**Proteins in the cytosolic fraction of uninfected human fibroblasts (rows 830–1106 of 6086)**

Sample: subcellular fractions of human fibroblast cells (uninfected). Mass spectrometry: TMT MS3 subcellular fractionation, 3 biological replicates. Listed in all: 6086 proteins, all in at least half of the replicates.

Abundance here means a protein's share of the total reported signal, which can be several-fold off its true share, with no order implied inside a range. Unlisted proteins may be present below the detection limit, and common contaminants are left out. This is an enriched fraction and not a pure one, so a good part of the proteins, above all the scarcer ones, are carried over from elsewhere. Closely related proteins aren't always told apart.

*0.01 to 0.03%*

| Gene | Name | Annotated in |
| --- | --- | --- |
| AARSD1 | Alanyl-tRNA editing protein Aarsd1 | cytoplasm |
| AASDHPPT | L-aminoadipate-semialdehyde dehydrogenase-phosphopantetheinyl transferase | cytoplasm and cytosol |
| ACAP2 | Arf-GAP with coiled-coil, ANK repeat and PH domain-containing protein 2 | cell membrane and endosome membrane |
| ACO2 | Aconitate hydratase, mitochondrial | mitochondrion |
| ADD3 | Gamma-adducin | cytoplasm and cytoskeleton |
| AHNAK2 | Protein AHNAK2 | nucleus |
| AIMP2 | Aminoacyl tRNA synthase complex-interacting multifunctional protein 2 | cytoplasm and cytosol |
| AK1 | Adenylate kinase isoenzyme 1 | cytoplasm |
| AKR7A2 | Aflatoxin B1 aldehyde reductase member 2 | mitochondrion and Golgi |
| ALDH16A1 | Aldehyde dehydrogenase family 16 member A1 |  |
| ANKRD28 | Serine/threonine-protein phosphatase 6 regulatory ankyrin repeat subunit A | nucleus and nucleoplasm |
| ANP32A | Acidic leucine-rich nuclear phosphoprotein 32 family member A | nucleus and cytoplasm |
| ANP32E | Acidic leucine-rich nuclear phosphoprotein 32 family member E | cytoplasm and nucleus |
| AP1M1 | AP-1 complex subunit mu-1 | Golgi and cytoplasmic vesicle |
| AP2A1 | AP-2 complex subunit alpha-1 | cell membrane and membrane |
| AP3M1 | AP-3 complex subunit mu-1 | Golgi and cytoplasmic vesicle membrane |
| APRT | Adenine phosphoribosyltransferase | cytoplasm |
| ARFGEF2 | Brefeldin A-inhibited guanine nucleotide-exchange protein 2 | cytoplasm and membrane |
| ARFIP1 | Arfaptin-1 | Golgi |
| ARHGAP17 | Rho GTPase-activating protein 17 | membrane and cytoplasm |
| ARHGAP29 | Rho GTPase-activating protein 29 |  |
| ARHGEF12 | Rho guanine nucleotide exchange factor 12 | cytoplasm and membrane |
| ARHGEF17 | Rho guanine nucleotide exchange factor 17 |  |
| ARPC5 | Actin-related protein 2/3 complex subunit 5 | cytoplasm and cytoskeleton |
| ASL | Argininosuccinate lyase |  |
| ASMTL | Probable bifunctional dTTP/UTP pyrophosphatase/methyltransferase protein |  |
| ASPSCR1 | Tether containing UBX domain for GLUT4 | endomembrane system and endoplasmic reticulum |
| ATG7 | Ubiquitin-like modifier-activating enzyme ATG7 | cytoplasm and preautophagosomal structure |
| ATP5F1B | ATP synthase F(1) complex subunit beta, mitochondrial | mitochondrion |
| ATP6V1E1 | V-type proton ATPase subunit E 1 | apical cell membrane and cytoplasmic vesicle |
| BCAR1 | Breast cancer anti-estrogen resistance protein 1 | cell junction and focal adhesion |
| BCCIP | BRCA2 and CDKN1A-interacting protein | nucleus and cytoplasm |
| BICD2 | Protein bicaudal D homolog 2 | Golgi and cytoplasm |
| BLVRA | Biliverdin reductase A | cytoplasm and cytosol |
| BPNT1 | 3'(2'),5'-bisphosphate nucleotidase 1 |  |
| BTF3L4 | Transcription factor BTF3 homolog 4 |  |
| C11orf54 | Ester hydrolase C11orf54 | nucleus and cytoplasm |
| C11orf68 | UPF0696 protein C11orf68 |  |
| CAB39 | Calcium-binding protein 39 | cytoplasm |
| CAMSAP2 | Calmodulin-regulated spectrin-associated protein 2 | cytoplasm and cytoskeleton |
| CAPG | Macrophage-capping protein | nucleus and cytoplasm |
| CAVIN1 | Caveolae-associated protein 1 | membrane and caveola |
| CBS | Cystathionine beta-synthase | cytoplasm and nucleus |
| CCAR2 | Cell cycle and apoptosis regulator protein 2 | nucleus and cytoplasm |
| CDC42BPA | Serine/threonine-protein kinase MRCK alpha | cytoplasm and cell projection |
| CDC42BPB | Serine/threonine-protein kinase MRCK beta | cytoplasm and cell membrane |
| CENPE | Centromere-associated protein E | chromosome and centromere |
| CENPF | Centromere protein F | cytoplasm and perinuclear region |
| CFDP1 | Craniofacial development protein 1 | chromosome and centromere |
| CHMP4B | Charged multivesicular body protein 4b | cytoplasm and cytosol |
| CLASP2 | CLIP-associating protein 2 | cytoplasm and cytoskeleton |
| CPPED1 | Serine/threonine-protein phosphatase CPPED1 | cytoplasm |
| CRK | Adapter molecule crk | cytoplasm and cell membrane |
| CSNK2A1 | Casein kinase II subunit alpha | nucleus |
| CTIF | CBP80/20-dependent translation initiation factor | cytoplasm and perinuclear region |
| CUL2 | Cullin-2 | nucleus |
| CUL3 | Cullin-3 | nucleus and Golgi |
| CUL4A | Cullin-4A |  |
| CZIB | CXXC motif containing zinc binding protein |  |
| DAP | Death-associated protein 1 |  |
| DDX6 | Probable ATP-dependent RNA helicase DDX6 | cytoplasm and p-body |
| DERA | Deoxyribose-phosphate aldolase | cytoplasm and cytoplasmic granule |
| DES | Desmin | cytoplasm and myofibril |
| DFFA | DNA fragmentation factor subunit alpha | cytoplasm |
| DHPS | Deoxyhypusine synthase |  |
| DIAPH3 | Protein diaphanous homolog 3 | cytoplasm and nucleus |
| DIS3L2 | DIS3-like exonuclease 2 | cytoplasm and p-body |
| DNAJB4 | DnaJ homolog subfamily B member 4 | cytoplasm and cell membrane |
| DPYD | Dihydropyrimidine dehydrogenase [NADP(+)] | cytoplasm |
| DVL2 | Segment polarity protein dishevelled homolog DVL-2 | cell membrane and cytoplasm |
| EHBP1 | EH domain-binding protein 1 | cytoplasm and membrane |
| ELAC2 | Zinc phosphodiesterase ELAC protein 2 | mitochondrion and nucleus |
| ELP2 | Elongator complex protein 2 | cytoplasm and nucleus |
| EML1 | Echinoderm microtubule-associated protein-like 1 | cytoplasm and perinuclear region |
| EML2 | Echinoderm microtubule-associated protein-like 2 | cytoplasm and cytoskeleton |
| ENOPH1 | Enolase-phosphatase E1 | cytoplasm and nucleus |
| ENSA | Alpha-endosulfine | cytoplasm |
| EPS15L1 | Epidermal growth factor receptor substrate 15-like 1 | cell membrane and nucleus |
| EPS8 | Epidermal growth factor receptor kinase substrate 8 | cytoplasm and cell cortex |
| FABP3 | Fatty acid-binding protein, heart | cytoplasm |
| FARSB | Phenylalanine--tRNA ligase beta subunit | cytoplasm |
| FHL3 | Four and a half LIM domains protein 3 | nucleus and cytoplasm |
| FHOD1 | FH1/FH2 domain-containing protein 1 | cytoplasm and cytoskeleton |
| FNTA | Protein farnesyltransferase/geranylgeranyltransferase type-1 subunit alpha |  |
| GALE | UDP-glucose 4-epimerase |  |
| GCC2 | GRIP and coiled-coil domain-containing protein 2 | cytoplasm and Golgi |
| GCLM | Glutamate--cysteine ligase regulatory subunit |  |
| GMPR2 | GMP reductase 2 |  |
| GNL1 | Guanine nucleotide-binding protein-like 1 |  |
| GNPDA1 | Glucosamine-6-phosphate deaminase 1 | cytoplasm |
| GPHN | Gephyrin | postsynaptic cell membrane and cell membrane |
| GRB2 | Growth factor receptor-bound protein 2 | nucleus and cytoplasm |
| GSTM1 | Glutathione S-transferase Mu 1 | cytoplasm |
| GTPBP1 | GTP-binding protein 1 | cytoplasm |
| HEBP2 | Heme-binding protein 2 | cytoplasm and mitochondrion |
| HINT1 | Adenosine 5'-monophosphoramidase HINT1 | cytoplasm and nucleus |
| HMBS | Porphobilinogen deaminase | cytoplasm and cytosol |
| HMGCS1 | Hydroxymethylglutaryl-CoA synthase, cytoplasmic | cytoplasm |
| HNRNPA1 | Heterogeneous nuclear ribonucleoprotein A1 | nucleus and cytoplasm |
| HNRNPR | Heterogeneous nuclear ribonucleoprotein R | nucleus and microsome |
| HPCAL1 | Hippocalcin-like protein 1 | membrane |
| HSPA12A | Heat shock 70 kDa protein 12A | cytoplasm and nucleus |
| HSPA6 | Heat shock 70 kDa protein 6 |  |
| HSPBP1 | Hsp70-binding protein 1 |  |
| HYOU1 | Hypoxia up-regulated protein 1 | endoplasmic reticulum |
| IGBP1 | Immunoglobulin-binding protein 1 | cytoplasm |
| IGF2R | Cation-independent mannose-6-phosphate receptor | Golgi and endosome membrane |
| IMPDH1 | Inosine-5'-monophosphate dehydrogenase 1 | cytoplasm and nucleus |
| INPP4B | Inositol polyphosphate 4-phosphatase type II |  |
| JPT2 | Jupiter microtubule associated homolog 2 | cytoplasm and nucleus |
| KIF5A | Kinesin heavy chain isoform 5A | cytoplasm and perinuclear region |
| KPNA3 | Importin subunit alpha-4 | cytoplasm and nucleus |
| KPNA4 | Importin subunit alpha-3 | cytoplasm and nucleus |
| LACTB2 | Endoribonuclease LACTB2 | mitochondrion |
| LIG1 | DNA ligase 1 | nucleus |
| LMOD1 | Leiomodin-1 | cytoplasm and myofibril |
| LUZP1 | Leucine zipper protein 1 | cytoplasm and cytoskeleton |
| MAP2K1 | Dual specificity mitogen-activated protein kinase kinase 1 | cytoplasm and cytoskeleton |
| MAP2K3 | Dual specificity mitogen-activated protein kinase kinase 3 |  |
| MAP7D1 | MAP7 domain-containing protein 1 | cytoplasm and cytoskeleton |
| MCMBP | Mini-chromosome maintenance complex-binding protein | nucleus |
| MDH2 | Malate dehydrogenase, mitochondrial | mitochondrion |
| MKLN1 | Muskelin | cytoplasm and cytosol |
| MMS19 | MMS19 nucleotide excision repair protein homolog | nucleus and cytoplasm |
| MPRIP | Myosin phosphatase Rho-interacting protein | cytoplasm and cytoskeleton |
| MSH6 | DNA mismatch repair protein Msh6 | nucleus and chromosome |
| MVD | Diphosphomevalonate decarboxylase | cytoplasm |
| MVK | Mevalonate kinase | cytoplasm and peroxisome |
| MYG1 | MYG1 exonuclease | nucleus and nucleoplasm |
| MYL6B | Myosin light chain 6B |  |
| MYO10 | Unconventional myosin-X | cytoplasm and cytosol |
| MYPN | Myopalladin | cytoplasm and nucleus |
| NAA50 | N-alpha-acetyltransferase 50 | cytoplasm and nucleus |
| NAPA | Alpha-soluble NSF attachment protein | cell membrane |
| NAPG | Gamma-soluble NSF attachment protein | membrane and Golgi |
| NAV1 | Neuron navigator 1 | cytoplasm and cytoskeleton |
| NAXE | NAD(P)H-hydrate epimerase | mitochondrion and secreted |
| NCKAP1 | Nck-associated protein 1 | cell membrane and cell projection |
| NDC80 | Kinetochore protein NDC80 homolog | nucleus and chromosome |
| NEDD4 | E3 ubiquitin-protein ligase NEDD4 | cytoplasm and nucleus |
| NEK7 | Serine/threonine-protein kinase Nek7 | nucleus and cytoplasm |
| NEMF | Ribosome quality control complex subunit NEMF | cytoplasm and cytosol |
| NEXN | Nexilin | cytoplasm and cytoskeleton |
| NFATC4 | Nuclear factor of activated T-cells, cytoplasmic 4 | cytoplasm and nucleus |
| NHERF1 | Na(+)/H(+) exchange regulatory cofactor NHE-RF1 | cytoplasm and apical cell membrane |
| NLN | Neurolysin, mitochondrial | mitochondrion and cytoplasm |
| NPLOC4 | Nuclear protein localization protein 4 homolog | cytoplasm and cytosol |
| NT5C2 | Cytosolic purine 5'-nucleotidase | cytoplasm and cytosol |
| NT5DC1 | 5'-nucleotidase domain-containing protein 1 |  |
| NUCKS1 | Nuclear ubiquitous casein and cyclin-dependent kinase substrate 1 | nucleus and chromosome |
| NUP93 | Nuclear pore complex protein Nup93 | nucleus and nuclear pore complex |
| OTUB1 | Ubiquitin thioesterase OTUB1 | cytoplasm |
| OXR1 | Oxidation resistance protein 1 | mitochondrion |
| PACS1 | Phosphofurin acidic cluster sorting protein 1 | Golgi |
| PACSIN2 | Protein kinase C and casein kinase substrate in neurons protein 2 | cytoplasm and cytoskeleton |
| PALLD | Palladin | cytoplasm and cytoskeleton |
| PANK4 | 4'-phosphopantetheine phosphatase | cytoplasm |
| PCNT | Pericentrin | cytoplasm and cytoskeleton |
| PCYT2 | Ethanolamine-phosphate cytidylyltransferase |  |
| PDAP1 | 28 kDa heat- and acid-stable phosphoprotein |  |
| PDCD5 | Programmed cell death protein 5 |  |
| PDLIM7 | PDZ and LIM domain protein 7 | cytoplasm and cytoskeleton |
| PEA15 | Astrocytic phosphoprotein PEA-15 | cytoplasm |
| PFDN2 | Prefoldin subunit 2 | nucleus and cytoplasm |
| PGLS | 6-phosphogluconolactonase | cytoplasm |
| PHPT1 | 14 kDa phosphohistidine phosphatase | cytoplasm |
| PLA2G4A | Cytosolic phospholipase A2 | cytoplasm and Golgi |
| POLA1 | DNA polymerase alpha catalytic subunit | nucleus and cytoplasm |
| POLR2A | DNA-directed RNA polymerase II subunit RPB1 | nucleus and cytoplasm |
| PPAT | Amidophosphoribosyltransferase |  |
| PPP2R3A | Serine/threonine-protein phosphatase 2A regulatory subunit B'' subunit alpha |  |
| PPP3CA | Protein phosphatase 3 catalytic subunit alpha | cytoplasm and cell membrane |
| PPP3R1 | Calcineurin subunit B type 1 | cytoplasm and cytosol |
| PPP6C | Serine/threonine-protein phosphatase 6 catalytic subunit | mitochondrion and cytoplasm |
| PRKCD | Protein kinase C delta type | cytoplasm and perinuclear region |
| PRMT3 | Protein arginine N-methyltransferase 3 | cytoplasm and cytosol |
| PRPH | Peripherin | cytoplasm and cytoskeleton |
| PSMB3 | Proteasome subunit beta type-3 | cytoplasm and nucleus |
| PSMD10 | 26S proteasome non-ATPase regulatory subunit 10 | cytoplasm and nucleus |
| PSMD6 | 26S proteasome non-ATPase regulatory subunit 6 |  |
| PSMD7 | 26S proteasome non-ATPase regulatory subunit 7 |  |
| PSMD9 | 26S proteasome non-ATPase regulatory subunit 9 |  |
| PSME4 | Proteasome activator complex subunit 4 | cytoplasm and cytosol |
| PTGES3 | Prostaglandin E synthase 3 | cytoplasm |
| PTPN13 | Tyrosine-protein phosphatase non-receptor type 13 | cytoplasm and cytoskeleton |
| QDPR | Dihydropteridine reductase |  |
| RAD23A | UV excision repair protein RAD23 homolog A | nucleus |
| RANBP3 | Ran-binding protein 3 | cytoplasm and nucleus |
| RBBP7 | Histone-binding protein RBBP7 | nucleus |
| RELA | Transcription factor p65 | nucleus and cytoplasm |
| RELCH | RAB11-binding protein RELCH | recycling endosome and Golgi |
| RIC8A | Chaperone Ric-8A | cytoplasm and cell cortex |
| RIPK1 | Receptor-interacting serine/threonine-protein kinase 1 | cytoplasm and cell membrane |
| RPL10 | Large ribosomal subunit protein uL16 | cytoplasm |
| RPL10A | Large ribosomal subunit protein uL1 | cytoplasm |
| RPL14 | Large ribosomal subunit protein eL14 | cytoplasm |
| RPL17 | Large ribosomal subunit protein uL22 | cytoplasm |
| RPL21 | Large ribosomal subunit protein eL21 | cytoplasm and cytosol |
| RPL23 | Large ribosomal subunit protein uL14 | cytoplasm |
| RPL24 | Large ribosomal subunit protein eL24 | cytoplasm |
| RPL32 | Large ribosomal subunit protein eL32 | cytoplasm |
| RPL6 | Large ribosomal subunit protein eL6 | cytoplasm and cytosol |
| RPL7 | Large ribosomal subunit protein uL30 | cytoplasm |
| RPL7A | Large ribosomal subunit protein eL8 | cytoplasm |
| RPL8 | Large ribosomal subunit protein uL2 | cytoplasm |
| RPS23 | Small ribosomal subunit protein uS12 | cytoplasm and cytosol |
| RPS6KA3 | Ribosomal protein S6 kinase alpha-3 | nucleus and cytoplasm |
| RPS8 | Small ribosomal subunit protein eS8 | cytoplasm and membrane |
| RPS9 | Small ribosomal subunit protein uS4 | cytoplasm and nucleus |
| RPSA | Small ribosomal subunit protein uS2 | cell membrane and cytoplasm |
| RRM2 | Ribonucleoside-diphosphate reductase subunit M2 | cytoplasm and nucleus |
| RTCB | RNA-splicing ligase RtcB homolog | nucleus and cytoplasm |
| RTF1 | RNA polymerase-associated protein RTF1 homolog | nucleus and nucleoplasm |
| SBDS | Ribosome maturation protein SBDS | cytoplasm and nucleus |
| SEC13 | Protein SEC13 homolog | cytoplasmic vesicle and copii-coated vesicle membrane |
| SEC24A | Protein transport protein Sec24A | cytoplasmic vesicle and copii-coated vesicle membrane |
| SEC24C | Protein transport protein Sec24C | cytoplasmic vesicle and copii-coated vesicle membrane |
| SERBP1 | SERPINE1 mRNA-binding protein 1 | cytoplasm and nucleus |
| SERPINB1 | Leukocyte elastase inhibitor | secreted and cytoplasm |
| SF3B3 | Splicing factor 3B subunit 3 | nucleus |
| SGTA | Small glutamine-rich tetratricopeptide repeat-containing protein alpha | cytoplasm and nucleus |
| SHROOM3 | Protein Shroom3 | cell junction and adherens junction |
| SKIC3 | Superkiller complex protein 3 | cytoplasm and nucleus |
| SMAP | Small acidic protein |  |
| SMG1 | Serine/threonine-protein kinase SMG1 | nucleus and cytoplasm |
| SNX6 | Sorting nexin-6 | early endosome and early endosome membrane |
| SNX9 | Sorting nexin-9 | cytoplasmic vesicle membrane and cell membrane |
| SPAG5 | Sperm-associated antigen 5 | cytoplasm and cytoskeleton |
| SPART | Spartin | cytoplasm and midbody |
| STAM2 | Signal transducing adapter molecule 2 | cytoplasm and early endosome membrane |
| STARD13 | StAR-related lipid transfer protein 13 | cytoplasm and membrane |
| STAT6 | Signal transducer and activator of transcription 6 | cytoplasm and nucleus |
| STK24 | Serine/threonine-protein kinase 24 | cytoplasm and nucleus |
| STK39 | STE20/SPS1-related proline-alanine-rich protein kinase | cytoplasm and nucleus |
| SUPT5H | Transcription elongation factor SPT5 | nucleus |
| SYNJ2 | Synaptojanin-2 | cytoplasm and cell membrane |
| TACC2 | Transforming acidic coiled-coil-containing protein 2 | cytoplasm and nucleus |
| TBC1D2 | TBC1 domain family member 2A | cytoplasm and cytoplasmic vesicle |
| TBC1D4 | TBC1 domain family member 4 | cytoplasm |
| THUMPD1 | THUMP domain-containing protein 1 |  |
| TK1 | Thymidine kinase, cytosolic | cytoplasm |
| TMF1 | TATA element modulatory factor | cytoplasm and nucleus |
| TP53I3 | Quinone oxidoreductase PIG3 |  |
| TRIM32 | E3 ubiquitin-protein ligase TRIM32 | cytoplasm and mitochondrion |
| TRIP12 | E3 ubiquitin-protein ligase TRIP12 | nucleus and nucleoplasm |
| TRIP13 | Pachytene checkpoint protein 2 homolog |  |
| TRIP6 | Thyroid receptor-interacting protein 6 | cytoplasm and cytoskeleton |
| TTC1 | Tetratricopeptide repeat protein 1 |  |
| TUFM | Elongation factor Tu, mitochondrial | mitochondrion |
| TXNDC17 | Thioredoxin domain-containing protein 17 | cytoplasm |
| TXNDC5 | Thioredoxin domain-containing protein 5 | endoplasmic reticulum |
| UACA | Uveal autoantigen with coiled-coil domains and ankyrin repeats | nucleus and cytoplasm |
| UAP1L1 | UDP-N-acetylhexosamine pyrophosphorylase-like protein 1 |  |
| UBA3 | NEDD8-activating enzyme E1 catalytic subunit |  |
| UBA5 | Ubiquitin-like modifier-activating enzyme 5 | cytoplasm and nucleus |
| UBASH3B | Ubiquitin-associated and SH3 domain-containing protein B | cytoplasm and nucleus |
| UBE2K | Ubiquitin-conjugating enzyme E2 K | cytoplasm |
| UBE2M | NEDD8-conjugating enzyme Ubc12 |  |
| UBE2Z | Ubiquitin-conjugating enzyme E2 Z | cytoplasm and nucleus |
| UBE4B | Ubiquitin conjugation factor E4 B | cytoplasm and nucleus |
| UBLCP1 | Ubiquitin-like domain-containing CTD phosphatase 1 | nucleus |
| UBR1 | E3 ubiquitin-protein ligase UBR1 | cytoplasm and cytosol |
| UBR5 | E3 ubiquitin-protein ligase UBR5 | nucleus and cytoplasm |
| UCHL3 | Ubiquitin carboxyl-terminal hydrolase isozyme L3 | cytoplasm |
| UFD1 | Ubiquitin recognition factor in ER-associated degradation protein 1 | nucleus and cytoplasm |
| UGGT1 | UDP-glucose:glycoprotein glucosyltransferase 1 | endoplasmic reticulum |
| UROD | Uroporphyrinogen decarboxylase | cytoplasm and cytosol |
| VAV2 | Guanine nucleotide exchange factor VAV2 |  |
| VPS13C | Intermembrane lipid transfer protein VPS13C | mitochondrion and lipid droplet |
| VPS26A | Vacuolar protein sorting-associated protein 26A | cytoplasm and endosome membrane |
| VPS4A | Vacuolar protein sorting-associated protein 4A | late endosome membrane and midbody |
| VTA1 | Vacuolar protein sorting-associated protein VTA1 homolog | cytoplasm and endosome membrane |
| WASHC5 | WASH complex subunit 5 | cytoplasm and cytosol |
| XPO5 | Exportin-5 | nucleus and cytoplasm |
| YBX1 | Y-box-binding protein 1 | cytoplasm and nucleus |
| ZRANB2 | Zinc finger Ran-binding domain-containing protein 2 | nucleus |
| ZZEF1 | Zinc finger ZZ-type and EF-hand domain-containing protein 1 |  |